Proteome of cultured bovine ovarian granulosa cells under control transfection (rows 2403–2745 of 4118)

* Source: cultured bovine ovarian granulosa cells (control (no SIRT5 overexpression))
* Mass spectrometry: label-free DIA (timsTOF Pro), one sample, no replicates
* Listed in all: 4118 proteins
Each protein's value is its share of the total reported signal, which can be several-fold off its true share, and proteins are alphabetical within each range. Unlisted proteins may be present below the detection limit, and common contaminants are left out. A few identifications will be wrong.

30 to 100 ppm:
* A0A3Q1LJF1
* A0A3Q1M3I6
* A0A3Q1MM88
* A0A3Q1MNN6
* A0A3Q1MY58
* AAAS, Aladin [F6QCG0]
* AAMP, Angio-associated migratory cell protein [Q3SZK1]
* ABCB10, ATP binding cassette subfamily B member 10 [E1BL88]
* ABCB7, Iron-sulfur clusters transporter ABCB7, mitochondrial [A0A3Q1MAA0]
* ABCB8, Mitochondrial potassium channel ATP-binding subunit [G3MYQ9]
* ABHD10, Palmitoyl-protein thioesterase ABHD10, mitochondrial [Q5E9H9]
* ACOT2, ACOT2 protein [A6QQA9]
* ACP1, Low molecular weight phosphotyrosine protein phosphatase [A5PK96]
* ACTN2, Alpha-actinin-2 [Q3ZC55]
* ADAM10, Disintegrin and metalloproteinase domain-containing protein 10 [Q10741]
* ADD1, Alpha-adducin [A0A3Q1LZD7]
* ADPRS, ADP-ribosylhydrolase ARH3 [Q3SYV9]
* AFDN, Afadin [A0A3Q1LN46]
* AGFG2, ArfGAP with FG repeats 2 [A0A3Q1M883]
* AGK, Acylglycerol kinase, mitochondrial [A6QR07]
* AIF1L, Allograft inflammatory factor 1 [A0A3Q1LZC1]
* AKAP9, A-kinase anchoring protein 9 [A0A3Q1M796]
* AKT2, non-specific serine/threonine protein kinase [A0A3Q1MQ45]
* AMDHD2, N-acetylglucosamine-6-phosphate deacetylase [A7MBC0]
* ANKIB1, Ankyrin repeat and IBR domain-containing protein 1 [F1MDC0]
* ANKRD44, Ankyrin repeat domain 44 [F1MFJ2]
* ANKZF1, tRNA endonuclease ANKZF1 [Q58CQ5]
* APP, Amyloid-beta A4 protein [A0A3Q1LUG2]
* ARFGAP2, ADP-ribosylation factor GTPase-activating protein 2 [A1L520]
* ARFIP1, ADP ribosylation factor interacting protein 1 [A0A3Q1LN78]
* ARFIP2, Arfaptin-2 [Q3ZCL5]
* ARHGAP18, Rho GTPase-activating protein 18 [A0A3Q1MGQ2]
* ASB9, Ankyrin repeat and SOCS box containing 9 [E1BKE5]
* ASCC1, Activating signal cointegrator 1 complex subunit 1 [Q0IIJ9]
* ASPSCR1, Tether containing UBX domain for GLUT4 [F1MTZ8]
* ATL2, Atlastin GTPase 2 [A0A3Q1LP31]
* ATOX1, Copper transport protein ATOX1 [Q3T0E0]
* BABAM2, BRISC and BRCA1-A complex member 2 [A6QQW8]
* BCAM, Basal cell adhesion molecule [Q9MZ08]
* BCAT1, Branched-chain-amino-acid aminotransferase [A0A3Q1ML78]
* BLOC1S4, Biosis of lysosomal organelles complex 1 subunit 4 [Q0VCC3]
* BNIP1, BCL2 interacting protein 1 [A0A3Q1M736]
* BUD31, Protein BUD31 homolog [Q2NKU3]
* CCDC80, Coiled-coil domain-containing protein 80 [A0A3Q1MGD6]
* CCDC93, Coiled-coil domain-containing protein 93 [A4IFE0]
* CD109, CD109 antigen [A0A3Q1M6A2]
* CDC37L1, Hsp90 co-chaperone Cdc37-like 1 [A6H754]
* CDC42EP1, Cdc42 effector protein 1 [Q17QW1]
* CDK11B, cyclin-dependent kinase [A0A3Q1MGN2]
* CDR2L, Cerebellar deration related protein 2 like [E1BJQ4]
* CDV3, CDV3 homolog [E1BEM3]
* CHUK, Inhibitor of nuclear factor kappa-B kinase subunit alpha [Q95KV1]
* CLASP1, CLIP-associating protein 1 [A0A3Q1LPZ9]
* CLN3, Battenin [F1MX24]
* CLPTM1L, Lipid scramblase CLPTM1L [A2VE61]
* CMBL, Carboxymethylenebutenolidase homolog [F1N2I5]
* CNOT10, CCR4-NOT transcription complex subunit 10 [A4IFB6]
* COL4A2, Collagen type IV alpha 2 chain [F1N7Q7]
* COPZ2, Coatomer subunit zeta [A0A3Q1LYE2]
* COQ9, Ubiquinone biosynthesis protein COQ9, mitochondrial [Q2NL34]
* CORO7, Coronin-7 [Q0V8F1]
* COX20, Cytochrome c oxidase assembly protein COX20, mitochondrial [A0A3Q1MMW4]
* COX6C, Cytochrome c oxidase subunit 6C [P04038]
* CSNK1G3, non-specific serine/threonine protein kinase [G3X7B2]
* CSTF1, Cleavage stimulation factor subunit 1 [A0JN63]
* CTPS2, CTP synthase 2 [Q1RMS2]
* CUL1, Cullin-1 [F1MYD0]
* CUL4B, Cullin-4B [A0A3Q1LKZ4]
* CUX1, Homeobox protein cut-like [F1N693]
* CXHXorf38, Chromosome X CXorf38 homolog [G3X6Y2]
* DCP1A, 5'-(N(7)-methylguanosine 5'-triphospho)-[mRNA] hydrolase [F1N4I7]
* DCTN4, Dynactin subunit 4 [A0A3Q1MH34]
* DDRGK1, DDRGK domain-containing protein 1 [Q1LZB0]
* DDX18, ATP-dependent RNA helicase [F1N533]
* DDX46, Probable ATP-dependent RNA helicase DDX46 [A0A3Q1MR43]
* DDX52, Probable ATP-dependent RNA helicase DDX52 [A5D7C1]
* DEGS1, Sphingolipid delta(4)-desaturase DES1 [Q3ZBY7]
* DEK, Protein DEK [A5PJQ1]
* DGUOK, Deoxyguanosine kinase [Q2KIN2]
* DHRS7B, Dehydrogenase/reductase SDR family member 7B [Q3T0R4]
* DHTKD1, 2-oxoadipate dehydrogenase complex component E1 [A0A3Q1M6S6]
* DIS3L2, DIS3-like exonuclease 2 [E1B7R0]
* DNAAF5, Dynein axonemal assembly factor 5 [G3N314]
* DNAJB1, DnaJ homolog subfamily B member 1 [Q3MI00]
* DOCK6, Dedicator of cytokinesis 6 [E1BK77]
* DPY19L1, Dpy-19 like C-mannosyltransferase 1 [F1N3H6]
* DSG2, Desmoglein 2 [A0A3Q1MKM2]
* E1BAI0
* E1BBU6
* E1BMX8
* E1BN14
* EDF1, Endothelial differentiation-related factor 1 [Q3T0V7]
* EIF2D, Eukaryotic translation initiation factor 2D [Q58CR3]
* EIF3J, Eukaryotic translation initiation factor 3 subunit J [Q0VCU8]
* ELMO2, Engulfment and cell motility protein 2 [A4FUD6]
* ENPP4, Bis(5'-adenosyl)-triphosphatase ENPP4 [A2VDP5]
* EPDR1, Mammalian ependymin-related protein 1 [A6QLI0]
* EPPK1, Epiplakin 1 [A0A3Q1LMV9]
* ERAP2, Endoplasmic reticulum aminopeptidase 2 [A6QPT7]
* ESRRB, Estrogen related receptor beta [A0A3Q1M3W3]
* EXOC6B, Exocyst complex component [F1MIR2]
* F1MH28, TLE family member 1, transcriptional corepressor
* F1N074
* F6Q850
* F6QH17
* FASTKD2, FAST kinase domains 2 [F1N1T6]
* FAT1, FAT atypical cadherin 1 [A0A3Q1LJZ4]
* FBXO22, F-box protein 22 [A5PJX0]
* FGD4, FYVE, RhoGEF and PH domain containing 4 [A0A3Q1LSC0]
* FHOD1, Formin homology 2 domain containing 1 [E1BIN0]
* FILIP1L, Filamin A interacting protein 1 like [F1MJB0]
* FNDC3B, Fibronectin type III domain-containing protein 3B [F1MPN0]
* FNTB, Protein farnesyltransferase subunit beta [P49355]
* FSTL1, Follistatin-related protein 1 [Q58D84]
* FURIN, Furin [Q28193]
* FXR2, FMR1 autosomal homolog 2 [A0A3Q1MDB8]
* GALE, UDP-N-acetylglucosamine 4-epimerase [A0A452DIP2]
* GAN, Gigaxonin [A6H7J3]
* GAPVD1, GTPase-activating protein and VPS9 domain-containing protein 1 [A5D794]
* GIPC1, GIPC PDZ domain containing family member 1 [E1BJQ7]
* GMPPB, Mannose-1-phosphate guanylyltransferase catalytic subunit beta [Q2YDJ9]
* GOLGA5, Golgin subfamily A member 5 [A5D7A5]
* GON7, EKC/KEOPS complex subunit GON7 [P0C8B3]
* GOPC, Golgi associated PDZ and coiled-coil motif containing [A0A3Q1MCF2]
* GPSM1, G-protein-signaling modulator 1 [A0A3Q1MKT3]
* GRHPR, Glyoxylate reductase/hydroxypyruvate reductase [A0A3Q1NGN7]
* GSTK1, Glutathione S-transferase kappa [F1MRG0]
* GXYLT1, Glucoside xylosyltransferase 1 [E1BHD8]
* GYS1, Glycogen [starch] synthase, muscle [A7MB78]
* HAGH, Hydroxyacylglutathione hydrolase, mitochondrial [Q3B7M2]
* HGS, Hepatocyte growth factor-regulated tyrosine kinase substrate [Q0V8S0]
* HLTF, Helicase-like transcription factor [F1MLM2]
* HMOX1, Heme oxygenase 1 [Q5E9F2]
* HPS5, Hermansky-Pudlak syndrome 5 protein homolog [E1B8R7]
* HSPA12A, Heat shock 70 kDa protein 12A [A0A3Q1M166]
* HSPA13, Heat shock 70 kDa protein 13 [Q2TBX4]
* ICAM1, Intercellular adhesion molecule 1 [Q95132]
* IL6ST, Interleukin 6 cytokine family signal transducer [E1BD36]
* INF2, Inverted formin-2 [G5E5C0]
* INTS13, Chromosome 12 open reading frame 11 ortholog [Q2KIB1]
* INTS5, Integrator complex subunit 5 [A1L552]
* ITGA1, Integrin alpha-1 [F1MMN6]
* ITM2B, Integral membrane protein 2 [F1N026]
* JUP, Junction plakoglobin [Q8SPJ1]
* KIDINS220, Kinase D interacting substrate 220 [A0A3Q1LTM5]
* KIF13B, Kinesin family member 13B [A0A3Q1M799]
* KLC4, Kinesin light chain [F1MWR7]
* LAMA5, Laminin subunit alpha-5 [F1MC13]
* LANCL1, Glutathione S-transferase LANCL1 [F1MVX2]
* LARP4, LARP4 protein [A7MB26]
* LARP7, La-related protein 7 [A0A3Q1LP50]
* LEMD2, LEM domain-containing protein 2 [E1B828]
* LETMD1, LETM1 domain-containing protein 1 [A3KN46]
* LGALSL, Galectin [A0A3Q1MR14]
* LRRC41, Leucine-rich repeat-containing protein 41 [Q29RR1]
* LSG1, Large subunit GTPase 1 homolog [Q2YDM7]
* LSM8, U6 snRNA-associated Sm-like protein LSm8 [Q3ZCE0]
* LTN1, E3 ubiquitin-protein ligase listerin [F1MTS8]
* MAN2C1, alpha-mannosidase [F1MWT0]
* MAOA, Amine oxidase [flavin-containing] A [P21398]
* MAP3K7, Mitogen-activated protein kinase kinase kinase 7 [A2VDU3]
* MAP4K5, Mitogen-activated protein kinase kinase kinase kinase [A0A3Q1M9L7]
* MAPKAPK2, non-specific serine/threonine protein kinase [A0A3Q1M614]
* MARCHF5, E3 ubiquitin-protein ligase MARCHF5 [Q3ZC24]
* MARCKS, Myristoylated alanine-rich C-kinase substrate [P12624]
* METTL13, eEF1A lysine and N-terminal methyltransferase [A5PK19]
* METTL16, RNA N(6)-adenosine-methyltransferase METTL16 [E1BCU7]
* MFN2, Mitofusin 2 [D7GLD0]
* MICAL1, [F-actin]-monooxygenase MICAL1 [F1MH07]
* MICALL1, MICAL-like protein 1 [E1BBG2]
* MIX23, Protein MIX23 [A4FUI1]
* MOSPD2, Motile sperm domain containing 2 [A0A3Q1M0A2]
* MRAS, MRAS protein [A5D7L6]
* MRPL13, Large ribosomal subunit protein uL13m [Q3SYS1]
* MRPL18, Large ribosomal subunit protein uL18m [Q3ZBR7]
* MRPL44, Large ribosomal subunit protein mL44 [Q2KIS2]
* MRPL49, Large ribosomal subunit protein mL49 [F1MQ25]
* MRPS18A, Large ribosomal subunit protein mL66 [F1MJC2]
* MRPS25, Small ribosomal subunit protein mS25 [P82669]
* MT-ND4, NADH-ubiquinone oxidoreductase chain 4 [P03910]
* MTX2, Metaxin-2 [A6QLL2]
* MYCBP, c-Myc-binding protein [Q2TBP7]
* NAA50, N-alpha-acetyltransferase 50 [Q0IIJ0]
* NBAS, NBAS subunit of NRZ tethering complex [A0A3Q1MF39]
* NDRG1, Protein NDRG1 [Q3SYX0]
* NDUFB8, NADH dehydrogenase [ubiquinone] 1 beta subcomplex subunit 8, mitochondrial [Q02372]
* NECAP2, Adaptin ear-binding coat-associated protein 2 [Q5E9Q4]
* NF1, Neurofibromin [G3MXM8]
* NFU1, NFU1 iron-sulfur cluster scaffold homolog, mitochondrial [Q2KJF3]
* NIF3L1, NIF3-like protein 1 [Q05B89]
* NLRX1, NLR family member X1 [F1MUU5]
* NMD3, 60S ribosomal export protein NMD3 [Q08DS5]
* NMT2, Glycylpeptide N-tetradecanoyltransferase 2 [Q9N181]
* NOC3L, Nucleolar complex protein 3 homolog [A0A3Q1NA56]
* NOP10, H/ACA ribonucleoprotein complex subunit 3 [Q3ZBF2]
* NOP2, Nucleolar protein 1 [F1N3G2]
* NOSIP, Nitric oxide synthase-interacting protein [Q3SWY5]
* NOTCH2, Neurogenic locus notch homolog protein 2 [A0A3Q1MTU2]
* NRDC, Nardilysin [A0A3Q1LY70]
* NTAN1, N-terminal asparagine amidase [E1B891]
* NTN4, Netrin-4 [A7MB18]
* NUP98, Nuclear pore complex protein Nup98-Nup96 [E1BCV4]
* OGFOD3, 2-oxoglutarate and iron-dependent oxygenase domain-containing protein 3 [A0A3Q1MLK8]
* OSBPL10, Oxysterol-binding protein [F1MFD9]
* OSBPL8, Oxysterol-binding protein [A0A3Q1LRN3]
* PARG, poly(ADP-ribose) glycohydrolase [F1MG95]
* PCYOX1L, Prenylcysteine oxidase 1-like [Q0P5H1]
* PDE1B, Dual specificity calcium/calmodulin-dependent 3',5'-cyclic nucleotide phosphodiesterase 1B [Q01061]
* PDE8A, Phosphodiesterase [A0A3Q1M3R2]
* PDP1, [Pyruvate dehydrogenase [acetyl-transferring]]-phosphatase 1, mitochondrial [P35816]
* PDPR, Pyruvate dehydrogenase phosphatase regulatory subunit, mitochondrial [O46504]
* PDXP, Chronophin [Q3ZBF9]
* PEAK1, Inactive tyrosine-protein kinase PEAK1 [E1B8H0]
* PES1, Pescadillo homolog [E1BM72]
* PFDN1, Prefoldin subunit 1 [Q3SZE2]
* PHAX, Phosphorylated adapter RNA export protein [Q3MHI4]
* PIGS, GPI-anchor transamidase component PIGS [Q3SZL5]
* PIK3C2A, Phosphatidylinositol 4-phosphate 3-kinase C2 domain-containing subunit alpha [E1BE68]
* PIK3C3, Phosphatidylinositol 3-kinase catalytic subunit type 3 [A0A3Q1LRL1]
* PLA2G4A, Cytosolic phospholipase A2 [A4IFJ5]
* PLCG1, 1-phosphatidylinositol 4,5-bisphosphate phosphodiesterase gamma-1 [P08487]
* PLPP1, Phospholipid phosphatase 1 [Q32KV9]
* PLSCR2, Phospholipid scramblase 2 [Q3ZBG9]
* POLR1B, DNA-directed RNA polymerase subunit beta [A6QLS0]
* PPFIA1, PTPRF interacting protein alpha 1 [A0A3Q1MBH3]
* PPIC, Peptidyl-prolyl cis-trans isomerase C [Q08E11]
* PPM1K, Protein phosphatase Mn(2+)-dependent 1K [Q2PC20]
* PPOX, Protoporphyrinogen oxidase [P56602]
* PPP1R10, Serine/threonine-protein phosphatase 1 regulatory subunit 10 [E1BF96]
* PPP4C, Serine/threonine-protein phosphatase 4 catalytic subunit [A6H772]
* PPP4R1, Serine/threonine-protein phosphatase 4 regulatory subunit 1 [F1MRS1]
* PRKRA, Interferon-inducible double-stranded RNA-dependent protein kinase activator A [Q2HJ92]
* PROCR, Endothelial protein C receptor [Q28105]
* PTDSS1, Phosphatidylserine synthase 1 [Q2KHY9]
* PTER, N-acetyltaurine hydrolase [A6QLJ8]
* PTGFRN, Prostaglandin F2 receptor negative regulator [F1MT41]
* PTGR3, Prostaglandin reductase-3 [Q24K16]
* PTP4A2, PTP4A2 protein [A6QL75]
* PUM1, Pumilio homolog 1 [A0A3Q1M0G4]
* QTRT1, Queuine tRNA-ribosyltransferase catalytic subunit 1 [F1MCU6]
* RAB27A, small monomeric GTPase [A6QLB1]
* RAB33B, small monomeric GTPase [A4FUD7]
* RABGAP1L, RABGAP1L protein [A6QPS3]
* RALGAPB, Ral GTPase activating protein non-catalytic subunit beta [A0A3Q1MVU0]
* RANBP3, Ran-binding protein 3 [A0A3Q1LX08]
* RBPMS, RNA binding protein, mRNA processing factor [F1MAV3]
* RCC2, Protein RCC2 [A6QL85]
* RCN2, Reticulocalbin-2 [Q0VCQ9]
* RDH11, NADP-retinol dehydrogenase [E1BM93]
* RHEB, GTP-binding protein Rheb [Q56JV3]
* RHOT2, Mitochondrial Rho GTPase 2 [Q5E9M9]
* RIC1, Protein RIC1 homolog [A0A3Q1M7F1]
* RICTOR, RPTOR independent companion of MTOR complex 2 [A0A3Q1LHF6]
* RILPL1, RILP-like protein 1 [Q17QG3]
* RIN1, BRMS1 transcriptional repressor and anoikis regulator [E1BDA1]
* RMC1, Regulator of MON1-CCZ1 [E1BHW7]
* RNASEH2A, Ribonuclease H2 subunit A [Q2TBT5]
* RND3, Rho-related GTP-binding protein RhoE [A5PKJ7]
* RNMT, mRNA cap guanine-N(7) methyltransferase [F1MHQ5]
* RPL22, Large ribosomal subunit protein eL22 [F1N301]
* RPS6KB1, Ribosomal protein S6 kinase beta-1 [Q6TJY3]
* RUFY2, RUN and FYVE domain containing 2 [A0A3Q1LIR8]
* SDF2L1, Stromal cell-derived factor 2-like protein 1 [Q3T083]
* SDHAF2, Succinate dehydrogenase assembly factor 2, mitochondrial [Q3ZBC2]
* SERPINA5, Plasma serine protease inhibitor [Q9N2I2]
* SH3GL3, SH3 domain containing GRB2 like 3, endophilin A3 [F1MX23]
* SIAE, Sialate O-acetylesterase [F1N0F2]
* SIRT2, NAD-dependent protein deacetylase sirtuin-2 [A0A3Q1MRF4]
* SLC12A9, Solute carrier family 12 member 9 [A0A3Q1LNU9]
* SLC25A17, Solute carrier family 25 member 17 [A0A3Q1MMU9]
* SLC30A1, Solute carrier family 30 member 1 [E1BN60]
* SLC38A10, Solute carrier family 38 member 10 [A0A3Q1LQW5]
* SMAD3, Mothers against decapentaplegic homolog [F1MUZ3]
* SMARCA4, SWI/SNF-related matrix-associated actin-dependent regulator of chromatin subfamily A member 4 [A7Z019]
* SMC3, Structural maintenance of chromosomes protein 3 [O97594]
* SMIM12, Small integral membrane protein 12 [A5PJ82]
* SMS, Spermine synthase [Q3SZA5]
* SNAP23, Synaptosomal-associated protein [Q2T9M8]
* SNRNP40, U5 small nuclear ribonucleoprotein 40 kDa protein [Q2HJH6]
* SNRPC, U1 small nuclear ribonucleoprotein C [Q32PA0]
* SNTB2, Beta-2-syntrophin [F6QN89]
* SPECC1L, Cytospin-A [A0A3Q1MCV7]
* STAG2, Cohesin subunit SA [A0A3Q1MJV3]
* STAT5A, Signal transducer and activator of transcription 5A [Q95115]
* STRA6, Receptor for retinol uptake STRA6 [Q0V8E7]
* STX16, Syntaxin-16 [E1BIQ3]
* STXBP5, Syntaxin-binding protein 5 [A0A3Q1LKT6]
* SUMO1, Small ubiquitin-related modifier 1 [Q5E9D1]
* SUOX, Sulfite oxidase, mitochondrial [Q3MHX0]
* SUPT5H, Transcription elongation factor SPT5 [A0A3Q1MQ76]
* SYNC, Syncoilin, intermediate filament protein [A0A3Q1LKS8]
* SYNE2, Nesprin-2 [F1MF78]
* SYNJ2BP, Synaptojanin-2-binding protein [Q3T0C9]
* TAMM41, Phosphatidate cytidylyltransferase, mitochondrial [Q32L81]
* TAP1, Antigen peptide transporter 1 [A6QPZ6]
* THOC5, THO complex subunit 5 homolog [A4IFQ0]
* THOC6, WD repeat-containing protein 58 [A0A3Q1MZJ3]
* THOP1, Thimet oligopeptidase [A0A140T8A4]
* THUMPD3, tRNA (guanine(6)-N(2))-methyltransferase THUMP3 [Q2T9W2]
* TIA1, Cytotoxic granule associated RNA binding protein TIA1 [A0A3Q1LP63]
* TIMM21, Mitochondrial import inner membrane translocase subunit Tim21 [Q3SZV6]
* TMED8, Transmembrane p24 trafficking protein family member 8 [E1BNI6]
* TMEM165, GDT1 family protein [E1B731]
* TMEM245, Transmembrane protein 245 [E1BD52]
* TMEM30A, Cell cycle control protein 50A [Q17QL5]
* TMEM65, Transmembrane protein 65 [Q0VCH8]
* TMTC3, Protein O-mannosyl-transferase TMTC3 [E1BG63]
* TMX2, Thioredoxin-related transmembrane protein 2 [Q2TBU2]
* TOMM5, Mitochondrial import receptor subunit TOM5 homolog [A8YXZ8]
* TRAM1, Translocating chain-associated membrane protein 1 [Q9GKZ4]
* TRAPPC8, Trafficking protein particle complex subunit 8 [A0A3Q1N5L8]
* TRIP12, E3 ubiquitin-protein ligase TRIP12 [E1B7Q7]
* TRMT10C, tRNA methyltransferase 10 homolog C [Q2KI45]
* TSG101, TSG101 protein [A3KN51]
* TSNAX, Translin-associated protein X [G3MY03]
* TUBG1/TUBG2, Tubulin gamma-1 chain [Q0VCD2]
* UACA, Uveal autoantigen with coiled-coil domains and ankyrin repeats protein [Q8HYY4]
* UAP1, UDP-N-acetylhexosamine pyrophosphorylase [F1MJP7]
* UBAC1, UBA domain containing 1 [A0A3Q1MMU6]
* UBE2R2, E2 ubiquitin-conjugating enzyme [A0A3Q1MLB6]
* UBE3C, HECT-type E3 ubiquitin transferase [A0A3Q1LWC5]
* UBR5, E3 ubiquitin-protein ligase UBR5 [F1N0L2]
* UFL1, E3 UFM1-protein ligase 1 [A1A4I9]
* USE1, Vesicle transport protein USE1 [F6QDZ3]
* USP19, Ubiquitin carboxyl-terminal hydrolase 19 [F1MUD4]
* USP47, Ubiquitin carboxyl-terminal hydrolase 47 [A0A3Q1NK97]
* VAC14, Protein VAC14 homolog [A2VE70]
* VAMP7, Vesicle-associated membrane protein 7 [Q17QI5]
* VMP1, Vacuole membrane protein 1 [Q0VCK9]
* VPS18, Vacuolar protein sorting-associated protein 18 homolog [A0A3Q1LTW9]
* VPS33B, Vacuolar protein sorting-associated protein 33B [Q2HJ18]
* VPS41, Vacuolar protein sorting-associated protein 41 homolog [A0A3Q1LTK2]
* VPS51, Vacuolar protein sorting-associated protein 51 homolog [A6QQ47]
* WDR7, WD repeat-containing protein 7 [A0A3Q1LS69]
* WFS1, Wolframin [G3N348]
* XPO4, Exportin-4 [A0A3S5ZP39]
* XPO6, Exportin-6 [F1MI29]
* XPR1, Solute carrier family 53 member 1 [F1MHL9]
* XRCC5, X-ray repair cross-complementing protein 5 [A7MBA7]
* YAP1, Transcriptional coactivator YAP1 [F1MK73]
* YBX3, Y-box binding protein 3 [A0A3Q1LIJ0]
* ZFTRAF1, Zinc finger TRAF-type-containing protein 1 [P0DW91]
* ZNF638, Zinc finger protein 638 [E1BJV5]